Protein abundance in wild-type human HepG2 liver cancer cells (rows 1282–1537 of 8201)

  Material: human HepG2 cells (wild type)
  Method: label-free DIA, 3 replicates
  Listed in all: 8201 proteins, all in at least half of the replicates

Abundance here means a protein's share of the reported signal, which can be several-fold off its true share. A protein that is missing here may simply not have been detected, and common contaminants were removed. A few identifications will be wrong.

  THBS1, Thrombospondin-1 [P07996]	0.012%
  IST1, IST1 homolog [P53990]	0.012%
  ETHE1, Persulfide dioxygenase ETHE1, mitochondrial [O95571]	0.012%
  FASTKD5, FAST kinase domain-containing protein 5, mitochondrial [Q7L8L6]	0.012%
  UBQLN4, Ubiquilin-4 [Q9NRR5]	0.012%
  EIF3D, Eukaryotic translation initiation factor 3 subunit D [O15371]	0.012%
  NDUFV2, NADH dehydrogenase [ubiquinone] flavoprotein 2, mitochondrial [E7EPT4]	0.012%
  SYPL1, Synaptophysin-like protein 1 [Q16563]	0.012%
  PPIL3, Peptidyl-prolyl cis-trans isomerase [H7BZ14]	0.012%
  NDUFA5, NADH dehydrogenase [ubiquinone] 1 alpha subcomplex subunit 5 [Q16718]	0.012%
  SUCLG2, Succinate--CoA ligase [GDP-forming] subunit beta, mitochondrial [Q96I99]	0.012%
  ATP5F1D, ATP synthase F(1) complex subunit delta, mitochondrial [P30049]	0.012%
  HSDL2, Hydroxysteroid dehydrogenase-like protein 2 [Q6YN16]	0.012%
  ICAM1, Intercellular adhesion molecule 1 [P05362]	0.012%
  DCTN3, Dynactin subunit 3 [O75935]	0.012%
  SRSF11, Serine/arginine-rich splicing factor 11 [Q05519]	0.012%
  NDUFV1, NADH dehydrogenase [ubiquinone] flavoprotein 1, mitochondrial [P49821]	0.012%
  ATP6V1B2, V-type proton ATPase subunit B, brain isoform [P21281]	0.012%
  NUP133, Nuclear pore complex protein Nup133 [Q8WUM0]	0.012%
  MPDU1, Mannose-P-dolichol utilization defect 1 protein [O75352]	0.012%
  SBDS, Ribosome maturation protein SBDS [Q9Y3A5]	0.012%
  S100A6, Protein S100-A6 [P06703]	0.012%
  ABCE1, ATP-binding cassette sub-family E member 1 [P61221]	0.012%
  SERPINB6, Serpin B6 [P35237]	0.012%
  ACSL5, Long-chain-fatty-acid--CoA ligase 5 [Q9ULC5]	0.012%
  ANXA11, Annexin A11 [P50995]	0.012%
  ATRN, Attractin [O75882]	0.012%
  NDUFS2, NADH dehydrogenase [ubiquinone] iron-sulfur protein 2, mitochondrial [O75306]	0.012%
  RANGAP1, Ran GTPase-activating protein 1 [P46060]	0.012%
  LYPLA2, Acyl-protein thioesterase 2 [O95372]	0.012%
  CDC42, Cell division control protein 42 homolog [P60953]	0.012%
  RBM8A, RNA-binding protein 8A [Q9Y5S9]	0.012%
  SNX12, Sorting nexin-12 [Q9UMY4]	0.012%
  SLC25A11, Mitochondrial 2-oxoglutarate/malate carrier protein [Q02978]	0.012%
  ABRAXAS1, BRCA1-A complex subunit Abraxas 1 [Q6UWZ7]	0.012%
  TUBGCP2, Gamma-tubulin complex component 2 [Q9BSJ2]	0.012%
  PAFAH1B3, Platelet-activating factor acetylhydrolase IB subunit alpha1 [Q15102]	0.011%
  ARHGAP18, Rho GTPase-activating protein 18 [Q8N392]	0.011%
  IMPDH1, Inosine-5'-monophosphate dehydrogenase 1 [P20839]	0.011%
  MACF1, Microtubule actin crosslinking factor 1 [H3BPE1]	0.011%
  ATAD2, ATPase family AAA domain-containing protein 2 [Q6PL18]	0.011%
  CCDC124, Coiled-coil domain-containing protein 124 [Q96CT7]	0.011%
  PRPF40A, Pre-mRNA-processing factor 40 homolog A [O75400]	0.011%
  USP7, Ubiquitin carboxyl-terminal hydrolase 7 [Q93009]	0.011%
  DNAJB11, DnaJ homolog subfamily B member 11 [Q9UBS4]	0.011%
  MRPL45, Large ribosomal subunit protein mL45 [A0A087X2D5]	0.011%
  MAT1A, S-adenosylmethionine synthase isoform type-1 [Q00266]	0.011%
  ZNF638, Zinc finger protein 638 [Q14966]	0.011%
  ARL1, ADP-ribosylation factor-like protein 1 [P40616]	0.011%
  MYG1, MYG1 exonuclease [Q9HB07]	0.011%
  MYBBP1A, Myb-binding protein 1A [Q9BQG0]	0.011%
  AP2S1, AP-2 complex subunit sigma [P53680]	0.011%
  PSMB7, Proteasome subunit beta type-7 [Q99436]	0.011%
  GALE, UDP-glucose 4-epimerase [Q14376]	0.011%
  SSBP1, Single-stranded DNA-binding protein, mitochondrial [Q04837]	0.011%
  CASP3, Caspase-3 [P42574]	0.011%
  TUBAL3, Tubulin alpha chain-like 3 [A6NHL2]	0.011%
  IQGAP1, Ras GTPase-activating-like protein IQGAP1 [P46940]	0.011%
  TATDN1, Deoxyribonuclease TATDN1 [Q6P1N9]	0.011%
  IKBIP, Inhibitor of nuclear factor kappa-B kinase-interacting protein [Q70UQ0]	0.011%
  DNAJC8, DnaJ homolog subfamily C member 8 [O75937]	0.011%
  POP5, Ribonuclease P/MRP protein subunit POP5 [Q969H6]	0.011%
  TTLL12, Tubulin--tyrosine ligase-like protein 12 [Q14166]	0.011%
  GLDC, Glycine dehydrogenase (decarboxylating), mitochondrial [P23378]	0.011%
  PMM2, Phosphomannomutase 2 [O15305]	0.011%
  UCHL3, Ubiquitin carboxyl-terminal hydrolase isozyme L3 [P15374]	0.011%
  LMNB2, Lamin-B2 [Q03252]	0.011%
  TRMT112, Multifunctional methyltransferase subunit TRM112-like protein [Q9UI30]	0.011%
  GNPNAT1, Glucosamine 6-phosphate N-acetyltransferase [Q96EK6]	0.011%
  FANCI, Fanconi anemia group I protein [Q9NVI1]	0.011%
  CYP2W1, Cytochrome P450 2W1 [Q8TAV3]	0.011%
  GAA, Lysosomal alpha-glucosidase [P10253]	0.011%
  LSM2, U6 snRNA-associated Sm-like protein LSm2 [Q9Y333]	0.011%
  TOMM34, Mitochondrial import receptor subunit TOM34 [Q15785]	0.011%
  PFDN5, Prefoldin subunit 5 [Q99471]	0.011%
  SMU1, WD40 repeat-containing protein SMU1 [Q2TAY7]	0.011%
  IGF2R, Cation-independent mannose-6-phosphate receptor [P11717]	0.011%
  USO1, General vesicular transport factor p115 [O60763]	0.011%
  PRMT7, Protein arginine N-methyltransferase 7 [Q9NVM4]	0.011%
  ALDH6A1, Methylmalonate-semialdehyde/malonate-semialdehyde dehydrogenase [acylating], mitochondrial [Q02252]	0.011%
  ABHD14B, Putative protein-lysine deacylase ABHD14B [Q96IU4]	0.011%
  PSMD4, 26S proteasome non-ATPase regulatory subunit 4 [Q5VWC4]	0.011%
  PPT1, Palmitoyl-protein thioesterase 1 [P50897]	0.011%
  MTAP, S-methyl-5'-thioadenosine phosphorylase [Q13126]	0.011%
  AP2M1, AP-2 complex subunit mu [Q96CW1]	0.011%
  ZMPSTE24, CAAX prenyl protease 1 homolog [O75844]	0.011%
  CPSF6, Cleavage and polyadenylation specificity factor subunit 6 [Q16630]	0.011%
  GTPBP4, GTP-binding protein 4 [Q9BZE4]	0.011%
  NDUFA13, NADH dehydrogenase [ubiquinone] 1 alpha subcomplex subunit 13 [Q9P0J0]	0.011%
  PPP1R13L, RelA-associated inhibitor [Q8WUF5]	0.011%
  TSFM, Elongation factor Ts, mitochondrial [P43897]	0.011%
  SRP68, Signal recognition particle subunit SRP68 [Q9UHB9]	0.011%
  CHP1, Calcineurin B homologous protein 1 [Q99653]	0.011%
  WDR75, WD repeat-containing protein 75 [Q8IWA0]	0.011%
  STARD3, StAR-related lipid transfer protein 3 [Q14849]	0.011%
  RBM14, RNA-binding protein 14 [Q96PK6]	0.011%
  PC, Pyruvate carboxylase, mitochondrial [P11498]	0.011%
  ASAH2, Neutral ceramidase [Q9NR71]	0.011%
  KLC2, Kinesin light chain 2 [Q9H0B6]	0.011%
  MRPS7, Small ribosomal subunit protein uS7m [Q9Y2R9]	0.011%
  ACTR1A, Alpha-centractin [P61163]	0.011%
  DLAT, Dihydrolipoyllysine-residue acetyltransferase component of pyruvate dehydrogenase complex, mitochondrial [P10515]	0.011%
  QDPR, Dihydropteridine reductase [P09417]	0.011%
  CENPV, Centromere protein V [Q7Z7K6]	0.011%
  ATP5PF, ATP synthase peripheral stalk subunit F6, mitochondrial [P18859]	0.011%
  VTA1, Vacuolar protein sorting-associated protein VTA1 homolog [Q9NP79]	0.011%
  DCAF13, DDB1- and CUL4-associated factor 13 [Q9NV06]	0.011%
  PRKAR1A, cAMP-dependent protein kinase type I-alpha regulatory subunit [P10644]	0.011%
  CSNK2A2, Casein kinase II subunit alpha' [P19784]	0.011%
  MAPK8, Mitogen-activated protein kinase 8 [P45983]	0.011%
  SAMM50, Sorting and assembly machinery component 50 homolog [Q9Y512]	0.011%
  GAR1, H/ACA ribonucleoprotein complex subunit 1 [Q9NY12]	0.011%
  PLD1, Phospholipase D1 [Q13393]	0.011%
  CAPN2, Calpain-2 catalytic subunit [P17655]	0.011%
  TWF2, Twinfilin-2 [Q6IBS0]	0.011%
  RAB8A, Ras-related protein Rab-8A [P61006]	0.011%
  MTFR2, Mitochondrial fission regulator 2 [Q6P444]	0.011%
  TLK1, Serine/threonine-protein kinase tousled-like 1 [Q9UKI8]	0.011%
  SMAP, Small acidic protein [O00193]	0.011%
  HARS1, Histidine--tRNA ligase, cytoplasmic [P12081]	0.011%
  TIMM50, Mitochondrial import inner membrane translocase subunit TIM50 [Q3ZCQ8]	0.011%
  RSBN1, Lysine-specific demethylase 9 [Q5VWQ0]	0.011%
  SGTA, Small glutamine-rich tetratricopeptide repeat-containing protein alpha [O43765]	0.011%
  RPL7L1, Ribosomal protein uL30-like [Q6DKI1]	0.011%
  A0A1W2PNV4, Actin-related protein 2/3 complex subunit 1A	0.011%
  MAD1L1, Mitotic spindle assembly checkpoint protein MAD1 [Q9Y6D9]	0.011%
  PFDN2, Prefoldin subunit 2 [Q9UHV9]	0.011%
  PLPBP, Pyridoxal phosphate homeostasis protein [O94903]	0.011%
  ANXA7, Annexin A7 [P20073]	0.011%
  SLC27A2, Long-chain fatty acid transport protein 2 [O14975]	0.011%
  NDUFB10, NADH dehydrogenase [ubiquinone] 1 beta subcomplex subunit 10 [O96000]	0.011%
  CTNNA1, Catenin alpha-1 [P35221]	0.011%
  PLIN2, Perilipin-2 [Q99541]	0.011%
  GALK1, Galactokinase [P51570]	0.011%
  FKBP2, Peptidyl-prolyl cis-trans isomerase FKBP2 [P26885]	0.011%
  PTPA, Serine/threonine-protein phosphatase 2A activator [Q15257]	0.011%
  NEDD4L, E3 ubiquitin-protein ligase NEDD4-like [Q96PU5]	0.011%
  GOSR2, Golgi SNAP receptor complex member 2 [O14653]	0.011%
  AFG3L2, Mitochondrial inner membrane m-AAA protease component AFG3L2 [Q9Y4W6]	0.011%
  CEBPB, CCAAT/enhancer-binding protein beta [P17676]	0.011%
  UQCRQ, Cytochrome b-c1 complex subunit 8 [O14949]	0.011%
  ANP32E, Acidic leucine-rich nuclear phosphoprotein 32 family member E [Q9BTT0]	0.011%
  TNPO1, Transportin-1 [Q92973]	0.011%
  CTPS1, CTP synthase 1 [P17812]	0.011%
  BCAT1, Branched-chain-amino-acid aminotransferase, cytosolic [P54687]	0.011%
  DYRK1A, Dual specificity tyrosine-phosphorylation-regulated kinase 1A [Q13627]	0.011%
  CTNND1, Catenin delta 1 [A0A669KB05]	0.011%
  PPP6R2, Serine/threonine-protein phosphatase 6 regulatory subunit 2 [O75170]	0.011%
  GPS1, COP9 signalosome complex subunit 1 [Q13098]	0.011%
  CES2, Cocaine esterase [O00748]	0.011%
  COASY, Bifunctional coenzyme A synthase [Q13057]	0.011%
  WDR5, WD repeat-containing protein 5 [P61964]	0.011%
  XPO7, Exportin-7 [Q9UIA9]	0.011%
  DNMT1, DNA (cytosine-5)-methyltransferase 1 [P26358]	0.011%
  TIMM44, Mitochondrial import inner membrane translocase subunit TIM44 [O43615]	0.011%
  EBP, 3-beta-hydroxysteroid-Delta(8),Delta(7)-isomerase [Q15125]	0.011%
  HERC2, E3 ubiquitin-protein ligase HERC2 [O95714]	0.011%
  SEC23B, Protein transport protein Sec23B [Q15437]	0.011%
  PNN, Pinin [Q9H307]	0.011%
  DAP3, Small ribosomal subunit protein mS29 [P51398]	0.011%
  GTF2B, Transcription initiation factor IIB [Q00403]	0.011%
  CPSF7, Cleavage and polyadenylation specificity factor subunit 7 [Q8N684]	0.011%
  PIN1, Peptidyl-prolyl cis-trans isomerase NIMA-interacting 1 [Q13526]	0.011%
  PFDN1, Prefoldin subunit 1 [O60925]	0.011%
  SPR, Sepiapterin reductase [P35270]	0.011%
  OSTF1, Osteoclast-stimulating factor 1 [Q92882]	0.01%
  MPP7, MAGUK p55 subfamily member 7 [Q5T2T1]	0.01%
  CYP4F12, Cytochrome P450 4F12 [Q9HCS2]	0.01%
  IGF2BP3, Insulin-like growth factor 2 mRNA-binding protein 3 [O00425]	0.01%
  CLIC4, Chloride intracellular channel protein 4 [Q9Y696]	0.01%
  KNL1, Outer kinetochore KNL1 complex subunit KNL1 [Q8NG31]	0.01%
  UFD1, Ubiquitin recognition factor in ER-associated degradation protein 1 [Q92890]	0.01%
  HNRNPUL2, Heterogeneous nuclear ribonucleoprotein U-like protein 2 [Q1KMD3]	0.01%
  BCCIP, BRCA2 and CDKN1A-interacting protein [Q9P287]	0.01%
  NUBP1, Cytosolic Fe-S cluster assembly factor NUBP1 [P53384]	0.01%
  LUC7L2, Putative RNA-binding protein Luc7-like 2 [Q9Y383]	0.01%
  AP1M1, AP-1 complex subunit mu-1 [Q9BXS5]	0.01%
  TCF7L2, Transcription factor 7-like 2 [Q9NQB0]	0.01%
  EED, Polycomb protein EED [A0A5F9ZI63]	0.01%
  NAA15, N-alpha-acetyltransferase 15, NatA auxiliary subunit [Q9BXJ9]	0.01%
  PYCR2, Pyrroline-5-carboxylate reductase 2 [Q96C36]	0.01%
  ARPC5L, Actin-related protein 2/3 complex subunit 5-like protein [Q9BPX5]	0.01%
  COG3, Conserved oligomeric Golgi complex subunit 3 [Q96JB2]	0.01%
  CNOT1, CCR4-NOT transcription complex subunit 1 [A5YKK6]	0.01%
  NAT10, RNA cytidine acetyltransferase [Q9H0A0]	0.01%
  SPATS2L, SPATS2-like protein [Q9NUQ6]	0.01%
  TRA2A, Transformer-2 protein homolog alpha [Q13595]	0.01%
  S100A1, Protein S100-A1 [P23297]	0.01%
  BRIX1, Ribosome biogenesis protein BRX1 homolog [Q8TDN6]	0.01%
  NIFK, MKI67 FHA domain-interacting nucleolar phosphoprotein [Q9BYG3]	0.01%
  TIMM8A, Mitochondrial import inner membrane translocase subunit Tim8 A [O60220]	0.01%
  PHF5A, PHD finger-like domain-containing protein 5A [Q7RTV0]	0.01%
  RER1, Protein RER1 [O15258]	0.01%
  POLR1C, DNA-directed RNA polymerases I and III subunit RPAC1 [O15160]	0.01%
  KIF2A, Kinesin-like protein [A0A6Q8PFA6]	0.01%
  MTHFS, 5-formyltetrahydrofolate cyclo-ligase [P49914]	0.01%
  SH3GL1, Endophilin-A2 [Q99961]	0.01%
  MRPL37, Large ribosomal subunit protein mL37 [Q9BZE1]	0.01%
  SF3A1, Splicing factor 3A subunit 1 [Q15459]	0.01%
  GFM1, Elongation factor G, mitochondrial [Q96RP9]	0.01%
  DCTN2, Dynactin subunit 2 [Q13561]	0.01%
  RBM12, RNA-binding protein 12 [Q9NTZ6]	0.01%
  PSPC1, Paraspeckle component 1 [Q8WXF1]	0.01%
  ITGA2, Integrin alpha-2 [P17301]	0.01%
  APLP2, Amyloid beta precursor like protein 2 [Q06481]	0.01%
  PDXK, Pyridoxal kinase [O00764]	0.01%
  JPT2, Jupiter microtubule associated homolog 2 [Q9H910]	0.01%
  E2F8, Transcription factor E2F8 [A0AVK6]	0.01%
  GALNT1, Polypeptide N-acetylgalactosaminyltransferase 1 [Q10472]	0.01%
  POFUT1, GDP-fucose protein O-fucosyltransferase 1 [Q9H488]	0.01%
  CPOX, Oxygen-dependent coproporphyrinogen-III oxidase, mitochondrial [P36551]	0.01%
  VPS4A, Vacuolar protein sorting-associated protein 4A [Q9UN37]	0.01%
  SNX5, Sorting nexin-5 [Q9Y5X3]	0.01%
  DNAJC3, DnaJ homolog subfamily C member 3 [Q13217]	0.01%
  NDUFA11, NADH dehydrogenase [ubiquinone] 1 alpha subcomplex subunit 11 [Q86Y39]	0.01%
  HMGA2, High mobility group AT-hook 2 [F5H2A4]	0.01%
  RHPN2, Rhophilin-2 [Q8IUC4]	0.01%
  PMPCA, Mitochondrial-processing peptidase subunit alpha [Q10713]	0.01%
  DDX54, ATP-dependent RNA helicase DDX54 [Q8TDD1]	0.01%
  BUD31, Protein BUD31 homolog [P41223]	0.01%
  TST, Thiosulfate sulfurtransferase [Q16762]	0.01%
  DAZAP1, DAZ-associated protein 1 [Q96EP5]	0.0099%
  ASPH, Aspartyl/asparaginyl beta-hydroxylase [Q12797]	0.0099%
  GTF2I, General transcription factor II-I [A0A494C1K3]	0.0099%
  AP2A1, AP-2 complex subunit alpha-1 [O95782]	0.0099%
  ARF6, ADP-ribosylation factor 6 [P62330]	0.0099%
  BAX, Apoptosis regulator BAX [Q07812]	0.0099%
  PPIL1, Peptidyl-prolyl cis-trans isomerase-like 1 [Q9Y3C6]	0.0099%
  RBM4B, RNA-binding protein 4B [Q9BQ04]	0.0099%
  CHORDC1, Cysteine and histidine-rich domain-containing protein 1 [Q9UHD1]	0.0099%
  DERL1, Derlin-1 [Q9BUN8]	0.0099%
  CISD2, CDGSH iron-sulfur domain-containing protein 2 [Q8N5K1]	0.0099%
  VCL, Vinculin [P18206]	0.0099%
  VSNL1, Visinin-like protein 1 [P62760]	0.0099%
  FAM3C, Protein FAM3C [Q92520]	0.0099%
  ELOVL2, Very long chain fatty acid elongase 2 [Q9NXB9]	0.0099%
  EBNA1BP2, Probable rRNA-processing protein EBP2 [Q99848]	0.0099%
  PYGL, Glycogen phosphorylase, liver form [P06737]	0.0098%
  EIF2AK2, Interferon-induced, double-stranded RNA-activated protein kinase [P19525]	0.0098%
  STX8, Syntaxin-8 [Q9UNK0]	0.0098%
  SEPTIN7, Septin-7 [Q16181]	0.0098%
  SNRNP40, U5 small nuclear ribonucleoprotein 40 kDa protein [Q96DI7]	0.0098%
  DENND4B, DENN domain-containing protein 4B [O75064]	0.0098%
  CBR1, Carbonyl reductase [NADPH] 1 [P16152]	0.0098%
  TBL2, Transducin beta-like protein 2 [Q9Y4P3]	0.0098%
  MRPS9, Small ribosomal subunit protein uS9m [P82933]	0.0098%
  LRCH3, DISP complex protein LRCH3 [Q96II8]	0.0098%
  OXA1L, Mitochondrial inner membrane protein OXA1L [Q15070]	0.0098%
  SRRT, Serrate RNA effector molecule homolog [Q9BXP5]	0.0097%
  AP1G1, AP-1 complex subunit gamma-1 [O43747]	0.0097%
  MRPS23, Small ribosomal subunit protein mS23 [Q9Y3D9]	0.0097%
  COX20, Cytochrome c oxidase assembly protein COX20, mitochondrial [Q5RI15]	0.0097%
  WDR43, WD repeat-containing protein 43 [Q15061]	0.0097%
  PES1, Pescadillo homolog [O00541]	0.0097%
  ZNF687, Zinc finger protein 687 [Q8N1G0]	0.0097%
  MRTO4, mRNA turnover protein 4 homolog [Q9UKD2]	0.0097%